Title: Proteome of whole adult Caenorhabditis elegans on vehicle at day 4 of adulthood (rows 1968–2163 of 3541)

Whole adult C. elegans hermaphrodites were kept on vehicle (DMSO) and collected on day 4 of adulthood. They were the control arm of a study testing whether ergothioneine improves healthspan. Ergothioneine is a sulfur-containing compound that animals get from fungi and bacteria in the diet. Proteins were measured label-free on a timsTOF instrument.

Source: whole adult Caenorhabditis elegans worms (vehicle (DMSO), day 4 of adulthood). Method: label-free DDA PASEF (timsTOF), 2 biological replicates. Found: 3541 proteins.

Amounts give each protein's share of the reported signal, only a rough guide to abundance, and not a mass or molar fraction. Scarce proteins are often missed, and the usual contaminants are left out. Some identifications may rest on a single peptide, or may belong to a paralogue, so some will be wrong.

Rank,Symbol,Name,Amount (ppm)
1968,dcr-1,Endoribonuclease dcr-1,40
1969,ufl-1,E3 UFM1-protein ligase 1 homolog,40
1970,tomm-70,Mitochondrial import receptor subunit tomm-70,40
1971,mrps-23,Small ribosomal subunit protein mS23,40
1972,ero-1,Endoplasmic reticulum oxidoreductin-1,40
1973,C45B2.3,Neuropeptide-Like Protein,40
1974,mek-1,Dual specificity mitogen-activated protein kinase kinase mek-1,40
1975,C08A9.10,DUF19 domain-containing protein,40
1976,C05C8.1,"ATP synthase subunit s, mitochondrial",40
1977,mrpl-49,Large ribosomal subunit protein mL49,40
1978,cps-6,"Endonuclease G, mitochondrial",40
1979,CELE_F42A10.6,MD-2-related lipid-recognition domain-containing protein,40
1980,CELE_W04G3.5,Ribose-phosphate pyrophosphokinase N-terminal domain-containing protein,40
1981,cec-5,Chromo domain-containing protein,40
1982,2O16,2O16,40
1983,rhr-1,Ammonium transporter AmtB-like domain-containing protein,40
1984,mct-3,Major facilitator superfamily (MFS) profile domain-containing protein,40
1985,nlp-47,Neuropeptide-Like Protein,40
1986,pgp-6,p-GlycoProtein related,40
1987,mrps-18b,"28S ribosomal protein S18-2, mitochondrial",39
1988,C05D9.3,Uncharacterized integrin beta-like protein C05D9.3,39
1989,mrps-16,Small ribosomal subunit protein bS16m,39
1990,simr-1,Protein simr-1,39
1991,cfim-1,Cleavage and polyadenylation specificity factor subunit 5,39
1992,acds-10,Acyl-CoA dehydrogenase family member 11,39
1993,selt-1.1,Thioredoxin reductase-like selenoprotein T homolog selt-1.1,39
1994,ate-1,Arginyl-tRNA--protein transferase 1,39
1995,F40F8.1,UMP-CMP kinase 2,39
1996,trpp-3,Trafficking protein particle complex subunit 3 homolog,39
1997,tmed-10,GOLD domain-containing protein,39
1998,del-6,Amiloride-sensitive sodium channel,39
1999,ckc-1,ethanolamine kinase,39
2000,ifp-1,Intermediate filament protein ifp-1,39
2001,CELE_Y47G6A.15,DUF148 domain-containing protein,39
2002,mrps-2,Small ribosomal subunit protein uS2m,39
2003,lig-1,DNA ligase 1,39
2004,npp-8,Nucleoporin_N domain-containing protein,39
2005,ints-11,Integrator complex subunit 11,39
2006,rsl-24D1,Probable ribosome biogenesis protein RLP24,39
2007,ekl-6,RTP1_C1 domain-containing protein,39
2008,cyk-7,Cytokinesis defective protein 7,39
2009,CELE_F22E5.1,Uncharacterized protein,39
2010,CELE_Y94H6A.10,"Ulp1 protease family, C-terminal catalytic domain containing protein",39
2011,Y53F4B.39,Beta-lactamase-like protein 2 homolog,39
2012,CELE_W09C5.1,Ribosome biogenesis protein NSA2 homolog,39
2013,ZK1127.4,Protein BCCIP homolog,39
2014,hum-5,Myosin IA,38
2015,CELE_F13H8.3,Inosine/uridine-preferring nucleoside hydrolase domain-containing protein,38
2016,uba-1,E1 ubiquitin-activating enzyme,38
2017,acs-13,Long-chain-fatty-acid--CoA ligase,38
2018,ndx-4,Bis(5'-nucleosyl)-tetraphosphatase [asymmetrical],38
2019,apa-2,AP-2 complex subunit alpha,38
2020,dnj-7,J domain-containing protein,38
2021,CELE_T05E12.3,BTB domain-containing protein,38
2022,prp-21,Pre-RNA processing 21,38
2023,C55A6.12,THAP4-like heme-binding beta-barrel domain-containing protein,38
2024,cls-2,TOG domain-containing protein,38
2025,C17F4.7,MD-2-related lipid-recognition domain-containing protein,38
2026,CELE_T14B4.3,VWFA domain-containing protein,38
2027,taco-1,Transcriptional regulatory protein,38
2028,gldi-2,EGF-like domain-containing protein,38
2029,mask-1,K Homology domain-containing protein,38
2030,rbm-34,RRM domain-containing protein,38
2031,mca-1,Plasma membrane calcium-transporting ATPase mca-1,38
2032,dnj-10,DnaJ homolog dnj-10,38
2033,CELE_Y69A2AR.28,PEST proteolytic signal-containing nuclear protein,38
2034,pat-4,Integrin-linked protein kinase homolog pat-4,38
2035,kola-5,EGF-like domain-containing protein,38
2036,nxf-1,Nuclear RNA export factor 1,37
2037,ndua-13,NADH dehydrogenase [ubiquinone] 1 alpha subcomplex subunit 13,37
2038,mans-1,"alpha-1,2-Mannosidase",37
2039,mrrf-1,"Ribosome-recycling factor, mitochondrial",37
2040,ndx-9,NAD(+) diphosphatase,37
2041,mrpl-17,Large ribosomal subunit protein bL17m,37
2042,mct-4,Major facilitator superfamily (MFS) profile domain-containing protein,37
2043,CELE_Y11D7A.10,Transposase,37
2044,hsp-16.1,Heat shock protein Hsp-16.1/Hsp-16.11,37
2045,fgt-1,Facilitated glucose transporter protein 1,37
2046,acs-17,long-chain-fatty-acid--CoA ligase,37
2047,CELE_F58B3.6,Interferon-related developmental regulator N-terminal domain-containing protein,37
2048,hsp-16.48,Heat shock protein Hsp-16.48/Hsp-16.49,37
2049,mrpl-15,Large ribosomal subunit protein uL15m,37
2050,wdr-12,Ribosome biogenesis protein WDR12 homolog,37
2051,CELE_F35E12.10,CUB-like domain-containing protein,37
2052,tbc-14,TBC1 domain family member 15,37
2053,ddo-2,D-aspartate oxidase 2,37
2054,C25H3.7,GST_C_6 domain-containing protein,37
2055,sbds-1,Ribosome maturation protein SBDS,37
2056,nck-1,NCK (Non-Catalytic region of tyrosine Kinase) adaptor protein family,37
2057,mrps-15,Small ribosomal subunit protein uS15m,37
2058,mct-2,Major facilitator superfamily (MFS) profile domain-containing protein,37
2059,rml-4,"dTDP-D-glucose 4,6-dehydratase",37
2060,haf-9,ABC-type antigen peptide transporter,37
2061,mtm-6,"phosphatidylinositol-3,5-bisphosphate 3-phosphatase",37
2062,ipla-1,Intracellular phospholipase A1,37
2063,R151.8A,R151.8A protein,36
2064,dab-1,PID domain-containing protein,36
2065,hcp-1,HoloCentric chromosome binding Protein,36
2066,cdl-1,Histone RNA hairpin-binding protein,36
2067,guk-1,guanylate kinase,36
2068,epn-1,ENTH domain-containing protein,36
2069,cah-5,Putative carbonic anhydrase 5,36
2070,lsm-6,U6 snRNA-associated Sm-like protein LSm6,36
2071,CELE_F52E4.5,Fucose-specific lectin,36
2072,rnp-8,RRM domain-containing protein,36
2073,rpac-19,Probable DNA-directed RNA polymerases I and III subunit RPAC2,36
2074,ZK1320.2,Uncharacterized protein ZK1320.2,36
2075,B0001.4,Probable uridine-cytidine kinase,36
2076,spp-2,Saposin B-type domain-containing protein,36
2077,CELE_T24G10.2,DM2 domain-containing protein,36
2078,vps-60,Charged multivesicular body protein 5,36
2079,CELE_R07E4.3,Cytochrome b-c1 complex subunit 8,36
2080,otub-1,Ubiquitin thioesterase otubain-like,36
2081,pes-7,Calponin-homology (CH) domain-containing protein,36
2082,txdc-12.1,Thioredoxin domain-containing protein,36
2083,prmt-9,PRotein arginine MethylTransferase,36
2084,CELE_Y12A6A.1,TPM domain-containing protein,35
2085,cest-10,Carboxylesterase type B domain-containing protein,35
2086,ifc-2,Intermediate filament protein ifc-2,35
2087,unc-94,Tropomodulin,35
2088,fipp-1,Pre-mRNA polyadenylation factor Fip1 domain-containing protein,35
2089,B0024.11,Putative pseudouridine synthase B0024.11,35
2090,emr-1,Emerin homolog 1,35
2091,dnj-23,J domain-containing protein,35
2092,unc-73,Rho guanine nucleotide exchange factor 26,35
2093,syf-3,Pre-mRNA-splicing factor Syf1/CRNKL1-like C-terminal HAT-repeats domain-containing protein,35
2094,aakb-2,Association with the SNF1 complex (ASC) domain-containing protein,35
2095,C30F12.5,AbLIM_anchor domain-containing protein,35
2096,vem-1,Protein vem-1,35
2097,pgp-4,p-GlycoProtein related,35
2098,ssp-9,Sperm-specific class P protein 9/11,35
2099,C01G10.7,"Citramalyl-CoA lyase, mitochondrial",35
2100,him-1,Structural maintenance of chromosomes protein 1,35
2101,sur-6,Serine/threonine-protein phosphatase 2A regulatory subunit sur-6,35
2102,ythc-2,Probable ATP-dependent RNA helicase spindle-E,35
2103,C16A3.6,Protein MAK16 homolog,35
2104,tag-10,DPPIV_N domain-containing protein,35
2105,CELE_H34I24.2,CUB domain-containing protein,35
2106,sec-31,WD_REPEATS_REGION domain-containing protein,34
2107,twk-18,TWiK family of potassium channels protein 18,34
2108,csnk-1,Casein kinase I gamma,34
2109,gldi-5,Chondroitin proteoglycan 4 domain-containing protein,34
2110,F21D5.5,Uncharacterized protein F21D5.5,34
2111,ent-2,Equilibrative nucleoside transporter 3,34
2112,mrps-18C,Large ribosomal subunit protein uL3m,34
2113,acox-3,Acyl-coenzyme A oxidase acox-3,34
2114,npp-19,Nucleoporin NUP35,34
2115,CELE_Y82E9BR.18,Nuclear export mediator factor NEMF,34
2116,best-14,Bestrophin homolog 14,34
2117,C39D10.8,DUF4440 domain-containing protein,34
2118,CELE_T12B5.15,Secreted protein,34
2119,gst-28,glutathione transferase,34
2120,snrp-40.1,U5 small nuclear ribonucleoprotein 40 kDa protein,34
2121,C47B2.2,Phosphoribosyltransferase domain-containing protein,34
2122,trm-2a,tRNA (uracil(54)-C(5))-methyltransferase,34
2123,algn-5,dolichyl-phosphate beta-glucosyltransferase,34
2124,srdh-1,L-serine deaminase,34
2125,ccar-1,SAP domain-containing ribonucleoprotein,34
2126,CELE_M04C9.3,Pyroglutamyl-peptidase 1,34
2127,CELE_Y43F8C.7,ER membrane protein complex subunit 10,34
2128,coa-6,Cytochrome c oxidase assembly factor 6 homolog,34
2129,mrp-6,Multidrug resistance-associated protein lethal(2)03659,33
2130,C23H5.8,Reelin domain-containing protein,33
2131,CELE_Y39A3CL.4,TLDc domain-containing protein,33
2132,prp-17,Pre-mRNA-processing factor 17,33
2133,exos-7,Ribosomal RNA-processing protein 42,33
2134,nspg-7.1,DUF19 domain-containing protein,33
2135,dhrs-4,Dehydrogenase/reductase SDR family member 4,33
2136,mrps-26,Small ribosomal subunit protein mS26,33
2137,gmap-1,GM2 Activator Protein family member,33
2138,pola-1,DNA polymerase,33
2139,rab-6.1,Ras-related protein rab-6.1,33
2140,unc-25,Glutamate decarboxylase 1,33
2141,B0403.3,Uncharacterized protein B0403.3,33
2142,edc-4,FHA domain-containing protein,33
2143,fkb-3,peptidylprolyl isomerase,33
2144,emc-5,Membrane magnesium transporter,33
2145,valv-1,Cysteine-rich protein 1,33
2146,Y75B8A.31,FAM172 family protein homolog Y75B8A.31,33
2147,icp-1,Incenp-like protein ICP-1,33
2148,sars-2,serine--tRNA ligase,33
2149,snr-7,Probable small nuclear ribonucleoprotein G,33
2150,CELE_M01H9.3,Expressed conserved protein,33
2151,sco-1,Thioredoxin domain-containing protein,33
2152,unc-95,LIM domain-containing protein unc-95,33
2153,skr-7,Skp1-related protein,33
2154,grd-10,Ground-like domain-containing protein,33
2155,CELE_F13H8.11,Lipase_GDSL domain-containing protein,33
2156,haf-4,ABC-type antigen peptide transporter,33
2157,CELE_Y61A9LA.10,Bms1-type G domain-containing protein,33
2158,rpb-2,DNA-directed RNA polymerase II subunit RPB2,32
2159,daf-18,"Phosphatidylinositol 3,4,5-trisphosphate 3-phosphatase and dual-specificity protein phosphatase daf-18",32
2160,CELE_ZK84.1,Flocculation protein FLO11,32
2161,CELE_F57C2.5,Strictosidine synthase conserved region domain-containing protein,32
2162,tat-1,Phospholipid-transporting ATPase tat-1,32
2163,dnbp-1,SH3 domain-containing GRB2-like protein,32